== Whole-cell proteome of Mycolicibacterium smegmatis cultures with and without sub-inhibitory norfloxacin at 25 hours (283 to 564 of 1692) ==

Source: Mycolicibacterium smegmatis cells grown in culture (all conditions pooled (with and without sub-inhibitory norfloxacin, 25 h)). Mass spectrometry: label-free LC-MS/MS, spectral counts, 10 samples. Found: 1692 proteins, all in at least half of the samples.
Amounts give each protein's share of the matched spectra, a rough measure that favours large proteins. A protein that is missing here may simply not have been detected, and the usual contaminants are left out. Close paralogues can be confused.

endoribonuclease L-PSP superfamily protein (MSMEG_1681): 0.093%; cysteine desulfurase (MSMEG_3125): 0.093%; phosphoribosylaminoimidazole carboxylase, ATPase subunit (purK): 0.093%; 1,4-dihydroxy-2-naphthoyl-CoA synthase (menB): 0.093%; endoglucanase A (MSMEG_6752): 0.093%; Large ribosomal subunit protein uL3 (rplC): 0.092%; Aldo-keto reductase MSMEG_2408/MSMEI_2347 (MSMEG_2408): 0.092%; Small ribosomal subunit protein bS6 (rpsF): 0.092%; OsmC-like protein (MSMEG_2421): 0.091%; Small ribosomal subunit protein uS9 (rpsI): 0.091%; N-acetyltransferase domain-containing protein (MSMEG_6565): 0.091%; Beta sliding clamp (dnaN): 0.091%; Lipoprotein (MSMEG_3058): 0.091%; Alanine--tRNA ligase (alaS): 0.091%; Aromatic amino acid aminotransferase (pat): 0.09%; Immunogenic protein MPB64/MPT64 (MSMEG_1051): 0.09%; NAD dependent epimerase/dehydratase family protein (MSMEG_2941): 0.09%; ThiS family protein (MSMEG_4906): 0.09%; succinate dehydrogenase, iron-sulfur protein (sdhB): 0.089%; formyl-coenzyme A transferase (MSMEG_0158): 0.089%; ATP synthase subunit b-delta (atpFH): 0.089%; phosphoribosylformylglycinamidine synthase II (purL): 0.089%.
Ferritin-like domain-containing protein (MSMEG_3419): 0.089%; Putative aminotransferase MSMEG_6286/MSMEI_6121 (MSMEG_6286): 0.089%; Deazaflavin-dependent nitroreductase family protein (MSMEG_3004): 0.089%; histidyl-tRNA synthetase (hisS): 0.089%; Glutamate--tRNA ligase (gltX): 0.088%; short chain dehydrogenase (MSMEG_2026): 0.087%; thiamine biosynthesis protein ThiC (thiC): 0.087%; Proteasome-associated ATPase (mpa): 0.086%; Uncharacterized protein (MSMEG_3540): 0.085%; dihydrodipicolinate synthase (MSMEG_0877): 0.085%; Putative S-adenosyl-L-methionine-dependent methyltransferase MSMEG_1479/MSMEI_1443 (MSMEG_1479/MSMEG_1481): 0.085%; conserved domain protein (MSMEG_0559): 0.085%; Large ribosomal subunit protein uL4 (rplD): 0.084%; putative acyl-CoA dehydrogenase (MSMEG_2080): 0.084%; DUF3151 domain-containing protein (MSMEG_0754): 0.084%; 7-dimethyl-8-ribityllumazine: 0.084%; dTDP-4-dehydrorhamnose reductase (rmlD): 0.083%; HIT family protein (MSMEG_5871): 0.083%; glycine cleavage system T protein (gcvT): 0.083%; Small ribosomal subunit protein uS15 (rpsO): 0.082%; Pyruvate dehydrogenase E1 component (aceE): 0.082%; methionine-R-sulfoxide reductase (msrB): 0.082%.
acetolactate synthase, large subunit, biosynthetic type (ilvB): 0.082%; Large ribosomal subunit protein uL6 (rplF): 0.081%; Molecular chaperone (MSMEG_0692): 0.081%; Luciferase-like domain-containing protein (MSMEG_3620): 0.081%; acyl-CoA dehydrogenase domain protein (MSMEG_6512): 0.081%; phenylalanyl-tRNA synthetase, alpha subunit (pheS): 0.081%; Phosphoribosylaminoimidazole-succinocarboxamide synthase (purC): 0.081%; Oxidoreductase, aldo/keto reductase family protein (MSMEG_6746): 0.081%; pyridine nucleotide-disulphide oxidoreductase family protein (MSMEG_2611): 0.081%; cytosol aminopeptidase (MSMEG_4281): 0.081%; dihydroorotase (MSMEG_3044): 0.08%; mannose-6-phosphate isomerase, class I (manA): 0.08%; adenosine kinase (MSMEG_4270): 0.08%; enoyl-CoA hydratase/isomerase (MSMEG_4299): 0.079%; Uncharacterized protein (MSMEG_4476): 0.079%; OpcA protein (opcA): 0.079%; signal recognition particle protein (ffh): 0.079%; alcohol dehydrogenase (MSMEG_2079): 0.079%; Uncharacterized protein (MSMEG_1265): 0.078%; ABC Polyamine/Opine/Phosphonate transporter, periplasmic ligand binding protein (MSMEG_6524): 0.078%; peptidase M20 (MSMEG_4200): 0.078%; Glucose-6-phosphate 1-dehydrogenase (zwf): 0.078%.
steroid delta-isomerase (MSMEG_5258): 0.078%; putative acyl-CoA dehydrogenase (MSMEG_0531): 0.078%; Large ribosomal subunit protein uL11 (rplK): 0.078%; Large ribosomal subunit protein uL22 (rplV): 0.077%; protease 2 (MSMEG_5839): 0.077%; Threonine--tRNA ligase (thrS): 0.077%; ferric iron-binding periplasmic protein of ABC transporter (MSMEG_3636): 0.077%; cell division protein (MSMEG_6105): 0.077%; phosphoserine aminotransferase, putative (MSMEG_5684): 0.077%; Homoserine O-acetyltransferase (metXA): 0.076%; dihydrodipicolinate synthase (dapA): 0.076%; Hydrolase (MSMEG_2669): 0.076%; adenylosuccinate lyase (purB): 0.076%; ribosomal protein L18 (rplR): 0.075%; 3-phosphoshikimate 1-carboxyvinyltransferase (aroA): 0.075%; flavin-containing monooxygenase FMO (MSMEG_1682): 0.075%; NAD dependent epimerase/dehydratase family protein (MSMEG_0386): 0.075%; LexA repressor (lexA): 0.074%; alcohol dehydrogenase (MSMEG_1977): 0.074%; methionine synthase (metH): 0.074%; Glutaredoxin domain-containing protein (MSMEG_1947): 0.074%; CalR5 protein (MSMEG_4463): 0.074%.
ECF RNA polymerase sigma factor SigH (sigH): 0.073%; phosphohistidine phosphatase (MSMEG_5006): 0.073%; isoleucyl-tRNA synthetase (ileS): 0.073%; Rhodanese domain-containing protein (MSMEG_0768): 0.073%; AMP-binding enzyme (MSMEG_4254): 0.072%; acyl-CoA dehydrogenase domain protein (MSMEG_6511): 0.072%; Protein RecA (recA): 0.072%; Prokaryotic ubiquitin-like protein Pup (pup): 0.071%; Acyl-CoA dehydrogenase (MSMEG_5618): 0.071%; acyl-CoA dehydrogenase (MSMEG_6584): 0.071%; copper/zinc superoxide dismutase (sodC): 0.071%; Glutamate-1-semialdehyde 2,1-aminomutase (hemL): 0.071%; Trypsin (MSMEG_5070): 0.071%; RNA polymerase-binding transcription factor CarD (carD): 0.07%; Cell division initiation protein (MSMEG_2416): 0.07%; Lyase (MSMEG_0212): 0.07%; iron-sulfur cluster-binding protein (MSMEG_0690): 0.07%; orotate phosphoribosyltransferase (MSMEG_6520): 0.07%; mannose-binding lectin (MSMEG_3662): 0.069%; Hydrolase (MSMEG_1957): 0.069%; peptide chain release factor 1 (prfA): 0.069%; MSMEG_2263: 0.069%.
MSMEG_3147: 0.069%; 3-hydroxybutyryl-CoA dehydrogenase (MSMEG_0912): 0.068%; 3-isopropylmalate dehydrogenase (leuB): 0.068%; D-erythrulose-4-phosphate isomerase 2 (derI2): 0.068%; Aminotransferase (MSMEG_5121): 0.068%; type I antifreeze protein (MSMEG_5479): 0.068%; acetoacetyl-CoA synthase (MSMEG_6024): 0.068%; phosphoglycerate mutase family protein (MSMEG_4193): 0.068%; Small ribosomal subunit protein uS7 (rpsG): 0.067%; beta-lactamase (MSMEG_6822): 0.067%; glycerate kinase (MSMEG_2528): 0.067%; DUF1023 domain-containing protein (MSMEG_0365): 0.067%; oxidoreductase (MSMEG_4971): 0.067%; ESAT-6-like protein EsxA (esxA): 0.067%; endo-type 6-aminohexanoate oligomer hydrolase (MSMEG_4908): 0.067%; cytidylate kinase (cmk): 0.067%; aspartyl aminopeptidase (MSMEG_5828): 0.067%; Putative Rieske 2Fe-2S iron-sulfur protein MSMEG_6410/MSMEI_6242 (MSMEG_6410): 0.066%; 2-isopropylmalate synthase (leuA): 0.066%; transcriptional regulator, TetR family protein (MSMEG_0859): 0.066%; fasciclin domain protein (MSMEG_5196): 0.066%; integral membrane protein (MSMEG_6783): 0.066%.
uracil phosphoribosyltransferase (upp): 0.066%; Nucleoside triphosphate pyrophosphohydrolase (mazG): 0.066%; 1-deoxy-D-xylulose 5-phosphate reductoisomerase (dxr): 0.066%; aldose 1-epimerase subfamily protein (MSMEG_0717): 0.066%; Conserved hypothetical alanine and leucine rich protein (MSMEG_2746): 0.065%; Large ribosomal subunit protein uL24 (rplX): 0.065%; Transcriptional regulator, TetR family protein (MSMEG_1010): 0.065%; thioredoxin-dependent peroxiredoxin (MSMEG_4753): 0.065%; allantoicase (alc): 0.065%; tetratricopeptide repeat domain protein (MSMEG_4917): 0.065%; acyl-CoA dehydrogenase (MSMEG_0108): 0.065%; Lipid droplet-associated protein (MSMEG_5225): 0.065%; aldehyde dehydrogenase family protein (MSMEG_0309): 0.064%; ATP phosphoribosyltransferase (hisG): 0.064%; antigen MTB48 (MSMEG_0076): 0.064%; ribosomal protein L25, Ctc-form (MSMEG_5431): 0.064%; ESX-1 secretion-associated protein EspK (MSMEG_0071): 0.064%; phosphate acetyltransferase (pta): 0.064%; Oxidoreductase, zinc-binding dehydrogenase family protein (MSMEG_0127): 0.064%; glutamate synthase, small subunit (MSMEG_6458): 0.064%; Peptidase M20 domain-containing protein 2 (MSMEG_1679): 0.064%; 2-dehydro-3-deoxyphosphogluconate aldolase/4-hydroxy-2-oxoglutarate aldolase (eda): 0.063%.
Maltokinase (mak): 0.063%; ferredoxin sulfite reductase (MSMEG_4527): 0.063%; Acetylornithine aminotransferase (argD): 0.063%; intracellular protease, PfpI family protein (MSMEG_0536): 0.063%; DNA polymerase III gamma/tau subunit (MSMEG_6285): 0.063%; Large ribosomal subunit protein bL27 (rpmA): 0.063%; Bacterial extracellular solute-binding protein (MSMEG_5061): 0.063%; Secreted chorismate mutase (MSMEG_2111): 0.063%; Mycothiol-dependent maleylpyruvate isomerase metal-binding domain-containing protein (MSMEG_0703): 0.062%; response regulator (MSMEG_3246): 0.062%; putative serine-threonine protein kinase (MSMEG_2410): 0.062%; Putative 4-hydroxy-4-methyl-2-oxoglutarate aldolase (rraA): 0.062%; dUTPase (MSMEG_2763): 0.062%; tryptophan synthase, alpha subunit (trpA): 0.062%; glycerol dehydratase large subunit (MSMEG_1547): 0.062%; O-methyltransferase MdmC (MSMEG_0224): 0.062%; Small ribosomal subunit protein uS17 (rpsQ): 0.062%; conserved hypothetical protein (MSMEG_0317): 0.061%; Phosphopantetheine adenylyltransferase (coaD): 0.061%; Elongation factor P (efp): 0.061%; KanY protein (MSMEG_6282): 0.061%; Thiazole synthase (thiG): 0.061%.
CalR9 protein (MSMEG_5250): 0.061%; Putative S-adenosyl-L-methionine-dependent methyltransferase MSMEG_1482/MSMEI_1446 (MSMEG_1482): 0.061%; dTDP-glucose 4,6-dehydratase (rmlB): 0.061%; Adenosine 5'-phosphosulfate reductase (cysH): 0.061%; ATP synthase epsilon chain (atpC): 0.061%; purine nucleotide phosphorylase (MSMEG_1701): 0.061%; Transmembrane protein (MSMEG_0940): 0.061%; conserved protein, DUF59 (MSMEG_3127): 0.061%; ribose ABC transporter, periplasmic binding protein (MSMEG_1374): 0.06%; putative non-ribosomal peptide synthase (MSMEG_0401): 0.06%; 29 kda antigen Cfp29 (MSMEG_5830): 0.06%; PduO protein (MSMEG_1544): 0.06%; xylose isomerase (xylA): 0.06%; ectoine hydroxylase (thpD): 0.059%; Large ribosomal subunit protein bL20 (rplT): 0.059%; DUF3052 domain-containing protein (MSMEG_4321): 0.059%; 4-amino-4-deoxychorismate lyase (MSMEG_5795): 0.059%; tRNA (guanine-N(7)-)-methyltransferase (trmB): 0.059%; Ribosome maturation factor RimP (rimP): 0.059%; peptidyl-prolyl cis-trans isomerase, cyclophilin-type (MSMEG_2974): 0.058%; Luciferase-like domain-containing protein (MSMEG_1513): 0.058%; quinolinate synthetase complex, A subunit (nadA): 0.058%.
DUF1641 domain-containing protein (MSMEG_2261): 0.058%; Uncharacterized protein (MSMEG_0366): 0.058%; polyphosphate glucokinase (MSMEG_2760): 0.058%; long-chain specific acyl-CoA dehydrogenase (MSMEG_5197): 0.058%; ABC-type molybdenum transport system, ATPase component (MSMEG_1046): 0.058%; Hydrolase (MSMEG_3753): 0.058%; Uncharacterized protein (MSMEG_6412): 0.058%; riboflavin biosynthesis protein ribAB (MSMEG_3072): 0.058%; peptidase M20 (MSMEG_4755): 0.058%; Uncharacterized protein (MSMEG_3595): 0.058%; D-3-phosphoglycerate dehydrogenase (serA): 0.057%; thymidylate synthase (MSMEG_2744): 0.057%; aldehyde dehydrogenase (MSMEG_2597): 0.057%; DUF1059 domain-containing protein (MSMEG_5154): 0.057%; Uncharacterized protein MSMEG_6630 (MSMEG_6630): 0.057%; Xylitol-binding protein (xypA): 0.057%; phosphogluconate dehydratase (edd): 0.056%; acyl-CoA oxidase (MSMEG_4474): 0.056%; thiopurine S-methyltransferase (tpmt) superfamily protein (MSMEG_3041): 0.056%; anthranilate dioxygenase reductase (MSMEG_3594): 0.056%; signal peptide peptidase SppA, 67K type (sppA): 0.056%; 3-hydroxyacyl-CoA dehydrogenase type-2 (MSMEG_4871): 0.056%.
Protease (MSMEG_4296): 0.056%; pyridoxamine 5'-phosphate oxidase family protein (MSMEG_5717): 0.055%; Luciferase-like domain-containing protein (MSMEG_5520): 0.055%; FeS assembly ATPase SufC (sufC): 0.055%; MaoC like domain protein (MSMEG_6754): 0.055%; Anthranilate synthase component 1 (trpE): 0.055%; phosphomethylpyrimidine kinase (thiD): 0.055%; tryptophanyl-tRNA synthetase (trpS): 0.055%; alpha-methylacyl-CoA racemase, putative (MSMEG_5184): 0.055%; alcohol dehydrogenase B (MSMEG_4167): 0.055%; Uncharacterized protein (MSMEG_1884): 0.055%; Ribonuclease E (rne): 0.055%; DNA ligase A (ligA): 0.055%; Small ribosomal subunit protein uS4 (rpsD): 0.054%; glyoxalase family protein (MSMEG_1417): 0.054%; methylmalonate-semialdehyde dehydrogenase (mmsA): 0.054%; RNA polymerase-binding protein RbpA (rbpA): 0.054%; alpha-glucan phosphorylase family protein (MSMEG_4915): 0.054%; Nucleoid-associated protein MSMEG_6280 (MSMEG_6280): 0.054%; ATP synthase subunit b (atpF): 0.054%; RNA polymerase sigma-F factor (MSMEG_1804): 0.054%; Trehalose monomycolate exporter MmpL3 (mmpL3): 0.054%.
Peptide deformylase (def): 0.053%; Small ribosomal subunit protein uS8 (rpsH): 0.053%; alpha-methylacyl-CoA racemase (MSMEG_5734): 0.053%; short chain dehydrogenase (MSMEG_5999): 0.053%; serine esterase, cutinase family protein (MSMEG_5878): 0.053%; Mov34/MPN/PAD-1 family protein (MSMEG_4907): 0.053%; Protein translocase subunit SecA 2 (secA2): 0.053%; phosphoribosylamine--glycine ligase (purD): 0.053%; putative acyl-CoA dehydrogenase (MSMEG_0102): 0.053%; universal stress protein family protein, putative (MSMEG_3308): 0.053%; hemerythrin HHE cation binding region (MSMEG_2415): 0.053%; SGNH hydrolase-type esterase domain-containing protein (MSMEG_3489): 0.052%; aminotransferase class-III (MSMEG_5211): 0.052%; Periplasmic binding protein (MSMEG_0020): 0.052%; Carbonic anhydrase (cynT): 0.052%; amidase family protein (MSMEG_2497): 0.052%; Metallopeptidase, M24 family protein (MSMEG_3034): 0.052%; acetyltransferase (MSMEG_0187): 0.052%; pyruvate dehydrogenase (MSMEG_2280): 0.052%; Peptidase metallopeptidase domain-containing protein (MSMEG_1936): 0.052%; secreted protein (MSMEG_2353): 0.051%; Amidase (MSMEG_4381): 0.051%.
ribosomal large subunit pseudouridine synthase B (rluB): 0.051%; DoxX subfamily protein, putative (MSMEG_3255): 0.051%; Small ribosomal subunit protein uS3 (rpsC): 0.051%; putative oxidoreductase YdbC (MSMEG_4686): 0.051%; Pyridoxine/pyridoxamine 5'-phosphate oxidase (pdxH): 0.051%; secreted protein (MSMEG_6595): 0.05%; magnesium chelatase (MSMEG_5512): 0.05%; Thioesterase-like superfamily protein (MSMEG_3261): 0.05%; cytochrome c oxidase subunit 2 (MSMEG_4268): 0.05%; Alkyl hydroperoxide reductase AhpD (ahpD): 0.05%; N-acetyl-gamma-glutamyl-phosphate reductase (argC): 0.05%; Septum formation-related domain-containing protein (MSMEG_6414): 0.05%; peptidase S9, prolyl oligopeptidase (MSMEG_4633): 0.05%; Cysteine--tRNA ligase (cysS): 0.05%; propionate--CoA ligase (MSMEG_5404): 0.05%; alcohol dehydrogenase B (MSMEG_5866): 0.049%; Urease subunit alpha (ureC): 0.049%; Oxidoreductase, zinc-binding dehydrogenase family protein (MSMEG_2033): 0.049%.